# ftsY Signal recognition particle receptor FtsY in Clostridioides difficile

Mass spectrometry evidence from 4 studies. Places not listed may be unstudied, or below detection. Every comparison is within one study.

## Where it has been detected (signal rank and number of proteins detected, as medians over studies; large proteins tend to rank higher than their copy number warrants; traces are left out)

cultured cells (Clostridioides difficile with Agathobacter rectalis); rank 260 of 1700 (1 study)
spores; rank 340 of 1100 (1 study)
cultured cells; rank 480 of 1600 (3 studies, 340 to 640)